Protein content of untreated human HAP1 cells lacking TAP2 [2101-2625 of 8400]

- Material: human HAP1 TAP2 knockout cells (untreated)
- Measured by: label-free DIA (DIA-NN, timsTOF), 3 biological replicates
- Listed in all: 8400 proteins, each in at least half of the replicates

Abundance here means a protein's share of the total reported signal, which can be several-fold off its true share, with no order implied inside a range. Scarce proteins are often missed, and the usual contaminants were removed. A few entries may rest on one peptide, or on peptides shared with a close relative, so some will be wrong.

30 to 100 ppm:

| symbol | protein name |
| --- | --- |
| AACS | Acetoacetyl-CoA synthetase |
| AAMP | Angio-associated migratory cell protein |
| AARSD1 | Alanyl-tRNA editing protein Aarsd1 |
| AATF | Protein AATF |
| ABCC1 | Multidrug resistance-associated protein 1 |
| ABI1 | Abl interactor 1 |
| ABI2 | Abl interactor 2 |
| ACAA1 | 3-ketoacyl-CoA thiolase, peroxisomal |
| ACADSB | Short/branched chain specific acyl-CoA dehydrogenase, mitochondrial |
| ACADVL | Very long-chain specific acyl-CoA dehydrogenase, mitochondrial |
| ACSL1 | Long-chain-fatty-acid--CoA ligase 1 |
| ACSL3 | Fatty acid CoA ligase Acsl3 |
| ACTB | Actin, cytoplasmic 1 |
| ADI1 | Acireductone dioxygenase |
| ADPGK | ADP-dependent glucokinase |
| AGA | N(4)-(beta-N-acetylglucosaminyl)-L-asparaginase |
| AIP | AH receptor-interacting protein |
| AK6 | Adenylate kinase isoenzyme 6 |
| AKAP13 | A-kinase anchor protein 13 |
| AKR1E2 | 1,5-anhydro-D-fructose reductase |
| AKT1 | RAC-alpha serine/threonine-protein kinase |
| ALDH16A1 | Aldehyde dehydrogenase family 16 member A1 |
| ALDH4A1 | Delta-1-pyrroline-5-carboxylate dehydrogenase, mitochondrial |
| AMFR | E3 ubiquitin-protein ligase AMFR |
| AMPD2 | AMP deaminase 2 |
| ANKHD1 | Ankyrin repeat and KH domain-containing protein 1 |
| ANLN | Anillin |
| AP2S1 | AP-2 complex subunit sigma |
| AP3M2 | AP-3 complex subunit mu-2 |
| APPL1 | DCC-interacting protein 13-alpha |
| ARFGAP1 | ADP-ribosylation factor GTPase-activating protein 1 |
| ARHGAP35 | Rho GTPase-activating protein 35 |
| ARHGEF7 | Rho guanine nucleotide exchange factor 7 |
| ARID1A | AT-rich interactive domain-containing protein 1A |
| ARID2 | AT-rich interactive domain-containing protein 2 |
| ARL2BP | ADP-ribosylation factor-like protein 2-binding protein |
| ARPC1B | Actin-related protein 2/3 complex subunit 1B |
| ARPC5 | Actin-related protein 2/3 complex subunit 5 |
| ASCC2 | Activating signal cointegrator 1 complex subunit 2 |
| ASRGL1 | Isoaspartyl peptidase/L-asparaginase |
| ATAD2 | ATPase family AAA domain-containing protein 2 |
| ATG3 | Ubiquitin-like-conjugating enzyme ATG3 |
| ATL3 | Atlastin-3 |
| ATP11C | Phospholipid-transporting ATPase IG |
| ATP13A1 | Endoplasmic reticulum transmembrane helix translocase |
| BABAM1 | BRISC and BRCA1-A complex member 1 |
| BABAM2 | BRISC and BRCA1-A complex member 2 |
| BAZ2A | Bromodomain adjacent to zinc finger domain protein 2A |
| BCL7C | B-cell CLL/lymphoma 7 protein family member C |
| BCOR | BCL-6 corepressor |
| BPTF | Nucleosome-remodeling factor subunit BPTF |
| BRD2 | Bromodomain-containing protein 2 |
| CA2 | Carbonic anhydrase 2 |
| CAB39 | Calcium-binding protein 39 |
| CASP3 | Caspase-3 |
| CASP7 | Caspase-7 |
| CC2D1A | Coiled-coil and C2 domain-containing protein 1A |
| CCDC47 | PAT complex subunit CCDC47 |
| CCNA2 | Cyclin-A2 |
| CCNB1 | G2/mitotic-specific cyclin-B1 |
| CCND3 | G1/S-specific cyclin-D3 |
| CD2AP | CD2-associated protein |
| CD59 | CD59 glycoprotein |
| CD9 | CD9 antigen |
| CDC20 | Cell division cycle protein 20 homolog |
| CDC73 | Parafibromin |
| CDCA7 | Cell division cycle-associated protein 7 |
| CDK4 | Cyclin-dependent kinase 4 |
| CDK5 | Cyclin-dependent kinase 5 |
| CDK5RAP3 | CDK5 regulatory subunit-associated protein 3 |
| CDK7 | Cyclin-dependent kinase 7 |
| CDKAL1 | Threonylcarbamoyladenosine tRNA methylthiotransferase |
| CFAP74 | Cilia- and flagella-associated protein 74 |
| CGGBP1 | CGG triplet repeat-binding protein 1 |
| CHCHD3 | MICOS complex subunit MIC19 |
| CHD1 | Chromodomain-helicase-DNA-binding protein 1 |
| CHD3 | Chromodomain-helicase-DNA-binding protein 3 |
| CHEK2 | Serine/threonine-protein kinase Chk2 |
| CHMP2B | Charged multivesicular body protein 2b |
| CHMP5 | Charged multivesicular body protein 5 |
| CHPT1 | Cholinephosphotransferase 1 |
| CIAO2A | Cytosolic iron-sulfur assembly component 2A |
| CKMT1A | Creatine kinase U-type, mitochondrial |
| CLASP1 | CLIP-associating protein 1 |
| CLASP2 | CLIP-associating protein 2 |
| CLCC1 | Chloride channel CLIC-like protein 1 |
| CLINT1 | Clathrin interactor 1 |
| CLP1 | Polyribonucleotide 5'-hydroxyl-kinase Clp1 |
| CLPB | Mitochondrial disaggregase |
| CLPP | ATP-dependent Clp protease proteolytic subunit, mitochondrial |
| CMTR1 | Cap-specific mRNA (nucleoside-2'-O-)-methyltransferase 1 |
| CNOT3 | CCR4-NOT transcription complex subunit 3 |
| COG4 | Conserved oligomeric Golgi complex subunit 4 |
| COPE | Coatomer subunit epsilon |
| COPS5 | COP9 signalosome complex subunit 5 |
| COX15 | Heme A synthase COX15 |
| CRK | Adapter molecule crk |
| CRNKL1 | Crooked neck-like protein 1 |
| CSNK1E | Casein kinase I isoform epsilon |
| CUEDC2 | CUE domain-containing protein 2 |
| CUL2 | Cullin-2 |
| CYRIB | CYFIP-related Rac1 interactor B |
| CZIB | CXXC motif containing zinc binding protein |
| DBT | Lipoamide acyltransferase component of branched-chain alpha-keto acid dehydrogenase complex, mitochondrial |
| DCTN4 | Dynactin subunit 4 |
| DDX10 | Probable ATP-dependent RNA helicase DDX10 |
| DDX28 | Probable ATP-dependent RNA helicase DDX28 |
| DDX31 | ATP-dependent DNA helicase DDX31 |
| DDX51 | ATP-dependent RNA helicase DDX51 |
| DERA | Deoxyribose-phosphate aldolase |
| DERL1 | Derlin-1 |
| DFFA | DNA fragmentation factor subunit alpha |
| DHRS4 | Dehydrogenase/reductase SDR family member 4 |
| DHX29 | ATP-dependent RNA helicase DHX29 |
| DHX36 | ATP-dependent DNA/RNA helicase DHX36 |
| DHX37 | Probable ATP-dependent RNA helicase DHX37 |
| DIDO1 | Death-inducer obliterator 1 |
| DMAP1 | DNA methyltransferase 1-associated protein 1 |
| DNAJC11 | DnaJ homolog subfamily C member 11 |
| DNAJC2 | DnaJ homolog subfamily C member 2 |
| DNAJC9 | DnaJ homolog subfamily C member 9 |
| DNPEP | Aspartyl aminopeptidase |
| DOCK7 | Dedicator of cytokinesis protein 7 |
| DPPA4 | Developmental pluripotency-associated protein 4 |
| ECD | Protein ecdysoneless homolog |
| EEA1 | Early endosome antigen 1 |
| EEFSEC | Selenocysteine-specific elongation factor |
| EHD1 | EH domain-containing protein 1 |
| EHD4 | EH domain-containing protein 4 |
| EIF2B2 | Translation initiation factor eIF2B subunit beta |
| EIF2B5 | Translation initiation factor eIF2B subunit epsilon |
| EIF4A2 | Eukaryotic initiation factor 4A-II |
| ELP2 | Elongator complex protein 2 |
| EMC4 | ER membrane protein complex subunit 4 |
| EML4 | Echinoderm microtubule-associated protein-like 4 |
| ENDOG | Endonuclease G, mitochondrial |
| EPHA2 | Ephrin type-A receptor 2 |
| EPHX1 | Epoxide hydrolase 1 |
| EPS15L1 | Epidermal growth factor receptor substrate 15-like 1 |
| ERAP1 | Endoplasmic reticulum aminopeptidase 1 |
| ERMN | Ermin |
| ERO1A | ERO1-like protein alpha |
| EXOC2 | Exocyst complex component 2 |
| FAF2 | FAS-associated factor 2 |
| FAM50A | Protein FAM50A |
| FERMT1 | Fermitin family homolog 1 |
| FIP1L1 | Pre-mRNA 3'-end-processing factor FIP1 |
| FLAD1 | FAD synthase |
| FLOT2 | Flotillin-2 |
| FMR1 | Fragile X messenger ribonucleoprotein 1 |
| FNTB | Protein farnesyltransferase subunit beta |
| FUCA1 | Tissue alpha-L-fucosidase |
| FXR2 | RNA-binding protein FXR2 |
| GABPA | GA-binding protein alpha chain |
| GAK | Cyclin-G-associated kinase |
| GALNT2 | Polypeptide N-acetylgalactosaminyltransferase 2 |
| GATAD2B | Transcriptional repressor p66-beta |
| GCDH | Glutaryl-CoA dehydrogenase, mitochondrial |
| GCFC2 | Intron Large complex component GCFC2 |
| GEMIN2 | Gem-associated protein 2 |
| GINS2 | DNA replication complex GINS protein PSF2 |
| GINS3 | DNA replication complex GINS protein PSF3 |
| GINS4 | DNA replication complex GINS protein SLD5 |
| GIPC1 | PDZ domain-containing protein GIPC1 |
| GIT1 | ARF GTPase-activating protein GIT1 |
| GLA | Alpha-galactosidase A |
| GLS | Glutaminase kidney isoform, mitochondrial |
| GMPPB | Mannose-1-phosphate guanylyltransferase catalytic subunit beta |
| GMPR2 | GMP reductase 2 |
| GNA11 | Guanine nucleotide-binding protein subunit alpha-11 |
| GNE | Bifunctional UDP-N-acetylglucosamine 2-epimerase/N-acetylmannosamine kinase |
| GNS | N-acetylglucosamine-6-sulfatase |
| GOLIM4 | Golgi integral membrane protein 4 |
| GOLPH3 | Golgi phosphoprotein 3 |
| GPALPP1 | GPALPP motifs-containing protein 1 |
| GPCPD1 | Glycerophosphocholine phosphodiesterase GPCPD1 |
| GPHN | Gephyrin |
| GRAMD1A | Protein Aster-A |
| GRHPR | Glyoxylate reductase/hydroxypyruvate reductase |
| GSK3B | Glycogen synthase kinase-3 beta |
| GSTK1 | Glutathione S-transferase kappa 1 |
| GTF2F1 | General transcription factor IIF subunit 1 |
| GTF2F2 | General transcription factor IIF subunit 2 |
| GTF3C3 | General transcription factor 3C polypeptide 3 |
| H1-3 | Histone H1.3 |
| HACL1 | 2-hydroxyacyl-CoA lyase 1 |
| HAGH | Hydroxyacylglutathione hydrolase, mitochondrial |
| HAUS5 | HAUS augmin-like complex subunit 5 |
| HBS1L | HBS1-like protein |
| HCLS1 | Hematopoietic lineage cell-specific protein |
| HDAC6 | Protein deacetylase HDAC6 |
| HDDC2 | 5'-deoxynucleotidase HDDC2 |
| HDHD5 | Haloacid dehalogenase-like hydrolase domain-containing 5 |
| HEBP2 | Heme-binding protein 2 |
| HELLS | Lymphoid-specific helicase |
| HERC2 | E3 ubiquitin-protein ligase HERC2 |
| HEXB | Beta-hexosaminidase subunit beta |
| HIP1 | Huntingtin-interacting protein 1 |
| HLTF | Helicase-like transcription factor |
| HMGN4 | High mobility group nucleosome-binding domain-containing protein 4 |
| HSD17B7 | 3-keto-steroid reductase/17-beta-hydroxysteroid dehydrogenase 7 |
| HTT | Huntingtin |
| IDH3G | Isocitrate dehydrogenase [NAD] subunit gamma, mitochondrial |
| IFT27 | Intraflagellar transport protein 27 homolog |
| IGF2BP2 | Insulin-like growth factor 2 mRNA-binding protein 2 |
| IGF2R | Cation-independent mannose-6-phosphate receptor |
| IKBIP | Inhibitor of nuclear factor kappa-B kinase-interacting protein |
| INCENP | Inner centromere protein |
| INTS1 | Integrator complex subunit 1 |
| INTS3 | Integrator complex subunit 3 |
| INTS9 | Integrator complex subunit 9 |
| IQGAP3 | Ras GTPase-activating-like protein IQGAP3 |
| ISOC2 | Isochorismatase domain-containing protein 2 |
| ITCH | E3 ubiquitin-protein ligase Itchy homolog |
| IVNS1ABP | Influenza virus NS1A-binding protein |
| KAT7 | Histone acetyltransferase KAT7 |
| KCTD5 | BTB/POZ domain-containing protein KCTD5 |
| KDM3B | Lysine-specific demethylase 3B |
| KEAP1 | Kelch-like ECH-associated protein 1 |
| KIF1C | Kinesin-like protein KIF1C |
| KIF20A | Kinesin-like protein KIF20A |
| KIF23 | Kinesin-like protein KIF23 |
| KLC2 | Kinesin light chain 2 |
| KREMEN2 | Kremen protein 2 |
| KRI1 | Protein KRI1 homolog |
| KRR1 | KRR1 small subunit processome component homolog |
| LAMTOR2 | Ragulator complex protein LAMTOR2 |
| LANCL1 | Glutathione S-transferase LANCL1 |
| LARP7 | La-related protein 7 |
| LDAH | Lipid droplet-associated hydrolase |
| LEO1 | RNA polymerase-associated protein LEO1 |
| LIMA1 | LIM domain and actin-binding protein 1 |
| LLGL1 | Lethal(2) giant larvae protein homolog 1 |
| LNPEP | Leucyl-cystinyl aminopeptidase |
| LRBA | Lipopolysaccharide-responsive and beige-like anchor protein |
| LSM1 | U6 snRNA-associated Sm-like protein LSm1 |
| LSM2 | U6 snRNA-associated Sm-like protein LSm2 |
| LSM7 | U6 snRNA-associated Sm-like protein LSm7 |
| LTV1 | Protein LTV1 homolog |
| LUC7L3 | Luc7-like protein 3 |
| LYPLA2 | Acyl-protein thioesterase 2 |
| M6PR | Cation-dependent mannose-6-phosphate receptor |
| MACROD1 | ADP-ribose glycohydrolase MACROD1 |
| MAGT1 | Dolichyl-diphosphooligosaccharide--protein glycosyltransferase subunit MAGT1 |
| MAK16 | Protein MAK16 homolog |
| MAPK14 | Mitogen-activated protein kinase 14 |
| MARS2 | Methionine--tRNA ligase, mitochondrial |
| MBD3 | Methyl-CpG-binding domain protein 3 |
| MBNL1 | Muscleblind-like protein 1 |
| MCAT | Malonyl-CoA-acyl carrier protein transacylase, mitochondrial |
| MCCC2 | Methylcrotonoyl-CoA carboxylase beta chain, mitochondrial |
| MED17 | Mediator of RNA polymerase II transcription subunit 17 |
| MEMO1 | Protein MEMO1 |
| MIEN1 | Migration and invasion enhancer 1 |
| MIF4GD | MIF4G domain-containing protein |
| MMS19 | MMS19 nucleotide excision repair protein homolog |
| MON2 | Protein MON2 homolog |
| MORF4L2 | Mortality factor 4-like protein 2 |
| MPHOSPH10 | U3 small nucleolar ribonucleoprotein protein MPP10 |
| MPHOSPH8 | M-phase phosphoprotein 8 |
| MPP1 | 55 kDa erythrocyte membrane protein |
| MPZL1 | Myelin protein zero-like protein 1 |
| MRPL12 | Large ribosomal subunit protein bL12m |
| MRPL17 | Large ribosomal subunit protein bL17m |
| MRPL19 | Large ribosomal subunit protein bL19m |
| MRPL24 | Large ribosomal subunit protein uL24m |
| MRPL41 | Large ribosomal subunit protein mL41 |
| MRPL53 | Large ribosomal subunit protein mL53 |
| MRPL54 | Large ribosomal subunit protein mL54 |
| MRPL9 | Large ribosomal subunit protein bL9m |
| MRPS16 | Small ribosomal subunit protein bS16m |
| MRPS25 | Small ribosomal subunit protein mS25 |
| MRPS7 | Small ribosomal subunit protein uS7m |
| MTA3 | Metastasis-associated protein MTA3 |
| MTCL2 | Microtubule cross-linking factor 2 |
| MTPN | Myotrophin |
| MTR | Methionine synthase |
| MVD | Diphosphomevalonate decarboxylase |
| MVK | Mevalonate kinase |
| MYADM | Myeloid-associated differentiation marker |
| MYDGF | Myeloid-derived growth factor |
| MYL3 | Myosin light chain 3 |
| MYO1C | Unconventional myosin-Ic |
| MYO3B | Myosin-IIIb |
| NAPRT | Nicotinate phosphoribosyltransferase |
| NARS2 | Asparaginyl-tRNA synthetase |
| NCAPH2 | Condensin-2 complex subunit H2 |
| NCK1 | SH2/SH3 adapter protein NCK1 |
| NDUFA2 | NADH dehydrogenase [ubiquinone] 1 alpha subcomplex subunit 2 |
| NDUFA5 | NADH dehydrogenase [ubiquinone] 1 alpha subcomplex subunit 5 |
| NDUFA9 | NADH dehydrogenase [ubiquinone] 1 alpha subcomplex subunit 9, mitochondrial |
| NDUFB3 | NADH dehydrogenase [ubiquinone] 1 beta subcomplex subunit 3 |
| NEK9 | Serine/threonine-protein kinase Nek9 |
| NELFCD | Negative elongation factor C/D |
| NES | Nestin |
| NFATC2IP | NFATC2-interacting protein |
| NMD3 | 60S ribosomal export protein NMD3 |
| NOC3L | Nucleolar complex protein 3 homolog |
| NOL11 | Nucleolar protein 11 |
| NOL6 | Nucleolar protein 6 |
| NOP53 | Ribosome biogenesis protein NOP53 |
| NOP9 | Nucleolar protein 9 |
| NPLOC4 | Nuclear protein localization protein 4 homolog |
| NPTN | Neuroplastin |
| NRM | Nurim |
| NTPCR | Cancer-related nucleoside-triphosphatase |
| NUBP1 | Cytosolic Fe-S cluster assembly factor NUBP1 |
| NUCKS1 | Nuclear ubiquitous casein and cyclin-dependent kinase substrate 1 |
| NUDT1 | Oxidized purine nucleoside triphosphate hydrolase |
| NUDT16L1 | Tudor-interacting repair regulator protein |
| NUFIP2 | FMR1-interacting protein NUFIP2 |
| NUP62 | Nuclear pore glycoprotein p62 |
| NXF1 | Nuclear RNA export factor 1 |
| NXT1 | NTF2-related export protein 1 |
| OCRL | Inositol polyphosphate 5-phosphatase OCRL |
| OFD1 | Centriole and centriolar satellite protein OFD1 |
| P4HA1 | Prolyl 4-hydroxylase subunit alpha-1 |
| P4HA2 | Prolyl 4-hydroxylase subunit alpha-2 |
| PAK1 | Serine/threonine-protein kinase PAK 1 |
| PAK1IP1 | p21-activated protein kinase-interacting protein 1 |
| PAK4 | Serine/threonine-protein kinase PAK 4 |
| PAM16 | Mitochondrial import inner membrane translocase subunit TIM16 |
| PBRM1 | Protein polybromo-1 |
| PDXP | Chronophin |
| PEF1 | Peflin |
| PEPD | Xaa-Pro dipeptidase |
| PHAX | Phosphorylated adapter RNA export protein |
| PHF14 | PHD finger protein 14 |
| PIGS | GPI-anchor transamidase component PIGS |
| PIK3C2A | Phosphatidylinositol 4-phosphate 3-kinase C2 domain-containing subunit alpha |
| PITRM1 | Presequence protease, mitochondrial |
| PKN2 | Serine/threonine-protein kinase N2 |
| PLA2G4A | Cytosolic phospholipase A2 |
| PLCB3 | 1-phosphatidylinositol 4,5-bisphosphate phosphodiesterase beta-3 |
| PLCG1 | 1-phosphatidylinositol 4,5-bisphosphate phosphodiesterase gamma-1 |
| PLD3 | 5'-3' exonuclease PLD3 |
| PLEKHA5 | Pleckstrin homology domain-containing family A member 5 |
| PMM2 | Phosphomannomutase 2 |
| PODXL | Podocalyxin |
| POGLUT3 | Protein O-glucosyltransferase 3 |
| POLD3 | DNA polymerase delta subunit 3 |
| POLE | DNA polymerase epsilon catalytic subunit A |
| POLR1B | DNA-directed RNA polymerase I subunit RPA2 |
| POLR1C | DNA-directed RNA polymerases I and III subunit RPAC1 |
| POLR2G | DNA-directed RNA polymerase II subunit RPB7 |
| POLR2L | DNA-directed RNA polymerases I, II, and III subunit RPABC5 |
| POLRMT | DNA-directed RNA polymerase, mitochondrial |
| PON2 | Serum paraoxonase/arylesterase 2 |
| POU5F1 | POU domain, class 5, transcription factor 1 |
| PPAN | Suppressor of SWI4 1 homolog |
| PPHLN1 | Periphilin-1 |
| PRC1 | Protein regulator of cytokinesis 1 |
| PRKAG1 | 5'-AMP-activated protein kinase subunit gamma-1 |
| PRKAR1A | cAMP-dependent protein kinase type I-alpha regulatory subunit |
| PRKCI | Protein kinase C iota type |
| PRKD2 | Serine/threonine-protein kinase D2 |
| PRPS2 | Ribose-phosphate pyrophosphokinase 2 |
| PSME2 | Proteasome activator complex subunit 2 |
| PSMF1 | Proteasome inhibitor PI31 subunit |
| PSMG3 | Proteasome assembly chaperone 3 |
| PTGFRN | Prostaglandin F2 receptor negative regulator |
| PTGR1 | Prostaglandin reductase 1 |
| PTPN2 | Tyrosine-protein phosphatase non-receptor type 2 |
| PUM3 | Pumilio homolog 3 |
| PURA | Transcriptional activator protein Pur-alpha |
| QTRT2 | Queuine tRNA-ribosyltransferase accessory subunit 2 |
| RAB3GAP1 | Rab3 GTPase-activating protein catalytic subunit |
| RAB9A | Ras-related protein Rab-9A |
| RABGGTB | Geranylgeranyl transferase type-2 subunit beta |
| RAD18 | E3 ubiquitin-protein ligase RAD18 |
| RAP1B | Ras-related protein Rap-1b |
| RAP2B | Ras-related protein Rap-2b |
| RBBP5 | Retinoblastoma-binding protein 5 |
| RBM15 | RNA-binding protein 15 |
| RBM17 | Splicing factor 45 |
| RBM22 | Pre-mRNA-splicing factor RBM22 |
| RBM34 | RNA-binding protein 34 |
| RBM7 | RNA-binding protein 7 |
| RBMX2 | RNA-binding motif protein, X-linked 2 |
| RCOR1 | REST corepressor 1 |
| RER1 | Protein RER1 |
| RHOT1 | Mitochondrial Rho GTPase 1 |
| RIPK1 | Receptor-interacting serine/threonine-protein kinase 1 |
| RIPOR1 | Rho family-interacting cell polarization regulator 1 |
| RNASEH2A | Ribonuclease H2 subunit A |
| RNASEH2C | Ribonuclease H2 subunit C |
| RNF20 | E3 ubiquitin-protein ligase BRE1A |
| RNF214 | RING finger protein 214 |
| RPAP1 | RNA polymerase II-associated protein 1 |
| RPF2 | Ribosome production factor 2 homolog |
| RPIA | Ribose-5-phosphate isomerase |
| RRAS2 | Ras-related protein R-Ras2 |
| RSF1 | Remodeling and spacing factor 1 |
| RUFY1 | RUN and FYVE domain-containing protein 1 |
| SAAL1 | Protein SAAL1 |
| SAMD1 | Sterile alpha motif domain-containing protein 1 |
| SAPCD2 | Suppressor APC domain-containing protein 2 |
| SARS2 | Serine--tRNA ligase, mitochondrial |
| SATB1 | DNA-binding protein SATB1 |
| SBNO1 | Protein strawberry notch homolog 1 |
| SCAF8 | SR-related and CTD-associated factor 8 |
| SCARB1 | Scavenger receptor class B member 1 |
| SCARB2 | Lysosome membrane protein 2 |
| SCFD1 | Sec1 family domain-containing protein 1 |
| SCLT1 | Sodium channel and clathrin linker 1 |
| SCYL1 | N-terminal kinase-like protein |
| SEC16A | Protein transport protein Sec16A |
| SEC24A | Protein transport protein Sec24A |
| SEC62 | Translocation protein SEC62 |
| SEC63 | Translocation protein SEC63 homolog |
| SELENOH | Selenoprotein H |
| SEMA4C | Semaphorin-4C |
| SHCBP1 | SHC SH2 domain-binding protein 1 |
| SHMT1 | Serine hydroxymethyltransferase, cytosolic |
| SHPRH | E3 ubiquitin-protein ligase SHPRH |
| SKIC2 | Superkiller complex protein 2 |
| SKIC3 | Superkiller complex protein 3 |
| SLAIN2 | SLAIN motif-containing protein 2 |
| SLC25A33 | Solute carrier family 25 member 33 |
| SLC27A4 | Long-chain fatty acid transport protein 4 |
| SLC7A1 | High affinity cationic amino acid transporter 1 |
| SLFN11 | Schlafen family member 11 |
| SLK | STE20-like serine/threonine-protein kinase |
| SMAD1 | Mothers against decapentaplegic homolog 1 |
| SMARCC2 | SWI/SNF complex subunit SMARCC2 |
| SMARCD1 | SWI/SNF-related matrix-associated actin-dependent regulator of chromatin subfamily D member 1 |
| SMARCE1 | SWI/SNF-related matrix-associated actin-dependent regulator of chromatin subfamily E member 1 |
| SMCHD1 | Structural maintenance of chromosomes flexible hinge domain-containing protein 1 |
| SMIM20 | Small integral membrane protein 20 |
| SMN1 | Survival motor neuron protein |
| SMYD5 | Protein-lysine N-trimethyltransferase SMYD5 |
| SNX27 | Sorting nexin-27 |
| SNX5 | Sorting nexin-5 |
| SNX6 | Sorting nexin-6 |
| SORT1 | Sortilin |
| SPNS1 | Protein spinster homolog 1 |
| SPTLC2 | Serine palmitoyltransferase 2 |
| SQLE | Squalene monooxygenase |
| SRBD1 | S1 RNA-binding domain-containing protein 1 |
| SRP54 | Signal recognition particle subunit SRP54 |
| STAM | Signal transducing adapter molecule 1 |
| STAMBP | STAM-binding protein |
| STAT3 | Signal transducer and activator of transcription 3 |
| STOM | Stomatin |
| STRIP1 | Striatin-interacting protein 1 |
| STX7 | Syntaxin-7 |
| STXBP1 | Syntaxin-binding protein 1 |
| SWAP70 | Switch-associated protein 70 |
| SYAP1 | Synapse-associated protein 1 |
| SYMPK | Symplekin |
| SYNE2 | Nesprin-2 |
| TAF2 | Transcription initiation factor TFIID subunit 2 |
| TAF9B | Transcription initiation factor TFIID subunit 9B |
| TAMM41 | Phosphatidate cytidylyltransferase, mitochondrial |
| TBC1D15 | TBC1 domain family member 15 |
| TBCC | Tubulin-specific chaperone C |
| TBL1XR1 | F-box-like/WD repeat-containing protein TBL1XR1 |
| TEX10 | Testis-expressed protein 10 |
| TEX264 | Testis-expressed protein 264 |
| TFCP2 | Alpha-globin transcription factor CP2 |
| TFIP11 | Tuftelin-interacting protein 11 |
| THEM6 | Protein THEM6 |
| THOC6 | THO complex subunit 6 |
| THYN1 | Thymocyte nuclear protein 1 |
| TIMELESS | Protein timeless homolog |
| TLN2 | Talin-2 |
| TMED4 | Transmembrane emp24 domain-containing protein 4 |
| TMED5 | Transmembrane emp24 domain-containing protein 5 |
| TMEM123 | Porimin |
| TMEM30A | Cell cycle control protein 50A |
| TMEM43 | Transmembrane protein 43 |
| TMEM70 | Transmembrane protein 70, mitochondrial |
| TMX2 | Thioredoxin-related transmembrane protein 2 |
| TMX3 | Protein disulfide-isomerase TMX3 |
| TMX4 | Thioredoxin-related transmembrane protein 4 |
| TNKS1BP1 | 182 kDa tankyrase-1-binding protein |
| TOE1 | Target of EGR1 protein 1 |
| TP53RK | EKC/KEOPS complex subunit TP53RK |
| TPX2 | Targeting protein for Xklp2 |
| TRABD | TraB domain-containing protein |
| TRAPPC4 | Trafficking protein particle complex subunit 4 |
| TRIP10 | Cdc42-interacting protein 4 |
| TRMT1L | tRNA (guanine(27)-N(2))-dimethyltransferase |
| TRMT61A | tRNA (adenine(58)-N(1))-methyltransferase catalytic subunit TRMT61A |
| TRNT1 | CCA tRNA nucleotidyltransferase 1, mitochondrial |
| TSG101 | Tumor susceptibility gene 101 protein |
| TUBA1A | Tubulin alpha-1A chain |
| TUT7 | Terminal uridylyltransferase 7 |
| UAP1 | UDP-N-acetylhexosamine pyrophosphorylase |
| UAP1L1 | UDP-N-acetylhexosamine pyrophosphorylase-like protein 1 |
| UBE2D1/UBE2D4 | Ubiquitin-conjugating enzyme E2 D1 |
| UBE2G1 | Ubiquitin-conjugating enzyme E2 G1 |
| UBE2G2 | Ubiquitin-conjugating enzyme E2 G2 |
| UBE2Q1 | Ubiquitin-conjugating enzyme E2 Q1 |
| UBE2Z | Ubiquitin-conjugating enzyme E2 Z |
| UBR5 | E3 ubiquitin-protein ligase UBR5 |
| UBXN1 | UBX domain-containing protein 1 |
| UCHL3 | Ubiquitin carboxyl-terminal hydrolase isozyme L3 |
| UPF3B | Regulator of nonsense transcripts 3B |
| UQCR10 | Cytochrome b-c1 complex subunit 9 |
| URB1 | Nucleolar pre-ribosomal-associated protein 1 |
| URB2 | Unhealthy ribosome biogenesis protein 2 homolog |
| USP16 | Ubiquitin carboxyl-terminal hydrolase 16 |
| USP19 | Ubiquitin carboxyl-terminal hydrolase 19 |
| USP48 | Ubiquitin carboxyl-terminal hydrolase 48 |
| UTP6 | U3 small nucleolar RNA-associated protein 6 homolog |
| VAPB | Vesicle-associated membrane protein-associated protein B/C |
| VPS25 | Vacuolar protein-sorting-associated protein 25 |
| VTA1 | Vacuolar protein sorting-associated protein VTA1 homolog |
| WAPL | Wings apart-like protein homolog |
| WASF2 | Actin-binding protein WASF2 |
| WASL | Actin nucleation-promoting factor WASL |
| WBP2 | WW domain-binding protein 2 |
| WDR76 | WD repeat-containing protein 76 |
| WIZ | Protein Wiz |
| WRAP53 | Telomerase Cajal body protein 1 |
| WRNIP1 | ATPase WRNIP1 |
| YIPF6 | Protein YIPF6 |
| YME1L1 | ATP-dependent zinc metalloprotease YME1L1 |
| YTHDC1 | YTH domain-containing protein 1 |
| ZC3HC1 | Zinc finger C3HC-type protein 1 |
| ZFAND5 | AN1-type zinc finger protein 5 |
| ZNF598 | E3 ubiquitin-protein ligase ZNF598 |
| ZNF638 | Zinc finger protein 638 |
| ZNF787 | Zinc finger protein 787 |